**Indole-3-propionic acid**

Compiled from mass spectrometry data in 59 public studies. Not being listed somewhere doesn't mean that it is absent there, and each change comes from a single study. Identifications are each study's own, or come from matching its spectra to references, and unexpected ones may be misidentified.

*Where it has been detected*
• blood serum (Homo sapiens) | 12 studies
• blood plasma (Homo sapiens) | 11 studies
• blood serum (Mus musculus) | 8 studies
• feces (Homo sapiens) | 4 studies
• feces (Mus musculus) | 4 studies
• blood plasma (Mus musculus) | 3 studies
• liver (Mus musculus) | 3 studies
• left ventricle (Homo sapiens) | 2 studies
• heart (Mus musculus) | 2 studies
• heart (Rattus norvegicus) | 2 studies
• liver (Rattus norvegicus) | 2 studies
• feces (microbial community with Homo sapiens) | 2 studies
• blood serum (Bos taurus) | 1 study
• blood plasma (Bos taurus) | 1 study
• uterine fluid (Bos taurus) | 1 study
• breast milk (Homo sapiens) | 1 study
• feces (Homo sapiens with microbial community) | 1 study
• liver (Homo sapiens) | 1 study
• xenograft tumor (Homo sapiens with Mus musculus) | 1 study
• urine (Homo sapiens) | 1 study
• right atrium (Homo sapiens) | 1 study
• right ventricle (Homo sapiens) | 1 study
• blood serum (Mus musculus with Pseudomonas aeruginosa) | 1 study
• cecal contents (Mus musculus with Clostridium sporogenes) | 1 study
• feces (Mus musculus with Clostridium sporogenes) | 1 study
• urine (Mus musculus) | 1 study
• cecal contents (Mus musculus with Bacteroides thetaiotaomicron with Clostridium sporogenes with Escherichia coli) | 1 study
• cecal contents (Mus musculus with Bacteroides thetaiotaomicron with Clostridium sporogenes with Escherichia coli with Clostridioides difficile) | 1 study
• Fh1fl/fl cells (Mus musculus) | 1 study
• Fh1-/- cells (Mus musculus) | 1 study
• feces (Mus musculus with Limosilactobacillus reuteri) | 1 study
• extensor digitorum longus muscle (Mus musculus) | 1 study
• soleus muscle (Mus musculus) | 1 study
• blood serum (Rattus norvegicus) | 1 study
• blood plasma (Rattus norvegicus) | 1 study
• gastrocnemius muscle (Rattus norvegicus) | 1 study
• kidney (Rattus norvegicus) | 1 study
• lung (Rattus norvegicus) | 1 study
• brown adipose tissue (Rattus norvegicus) | 1 study
• white adipose tissue (Rattus norvegicus) | 1 study
• cerebrospinal fluid (Rattus norvegicus) | 1 study
• feces (Sus scrofa) | 1 study
• feces (Sus scrofa with Escherichia coli) | 1 study
• feces (microbial community with Canis lupus familiaris) | 1 study

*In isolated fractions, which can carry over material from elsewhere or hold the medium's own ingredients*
• HEC-1-A cells, culture medium (Streptococcus pyogenes with Homo sapiens) | 1 study

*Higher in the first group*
• chronic 1% CCl4 vs olive oil control — serum of adult mice — 2.3-fold (n=6)
• chronic 5% CCl4 vs olive oil control — serum of adult mice — 2.3-fold (n=6)
• chronic 10% CCl4 vs olive oil control — serum of adult mice — 2.6-fold (n=6)
• age 24 months vs birth — feces of infants and young children — 8.4-fold (n=40)
• conventionally raised vs germ-free — feces of adult male C57BL/6J mice — 3-fold (n=9)
• cows with metritis vs matched cows without metritis, on the day of metritis diagnosis — uterine fluid of Holstein dairy cows — 4.1-fold (n=52)

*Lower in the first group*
• nonalcoholic fatty liver disease vs healthy control — blood plasma of adult humans — 2.3-fold (n=18)
• cows with metritis vs cows without metritis, at calving — blood plasma of Holstein dairy cows — 1.8-fold (n=51)
• cows with metritis vs cows without metritis, at metritis diagnosis — blood plasma of Holstein dairy cows — 1.6-fold (n=52)
• septic shock with gram-negative bloodstream infection vs ICU controls — blood plasma of adult intensive care unit patients — 2.6-fold (n=21)
• ketogenic diet vs standard diet — blood plasma of AOM/DSS colorectal cancer model mice with a humanized gut microbiome — 9-fold (n=7)
• fldC mutant vs wild-type Clostridium sporogenes colonization — serum of germ-free Swiss Webster mice mono-colonized with Clostridium sporogenes — 360-fold (n=5)
• acute 1% CCl4 (single dose) vs olive oil control — serum of adult mice — 1.9-fold (n=6)
• acute 5% CCl4 (single dose) vs olive oil control — serum of adult mice — 1.9-fold (n=6)
• semi-purified diet (AIN-93G) vs standard chow — portal vein serum of conventional C57BL/6J mice — 47-fold (n=6)
• fldC mutant vs wild-type Clostridium sporogenes colonization — cecal contents of germ-free Swiss Webster mice mono-colonized with Clostridium sporogenes — 23-fold (n=5)
• high-fat high-sucrose (western) diet vs chow diet — cecum of male C57BL/6J mice — 3.2-fold (n=3)
• fldC mutant vs wild-type Clostridium sporogenes colonization — feces of germ-free Swiss Webster mice mono-colonized with Clostridium sporogenes — 17-fold (n=5)
• age 2 months vs birth — feces of infants and young children — 4.5-fold (n=40)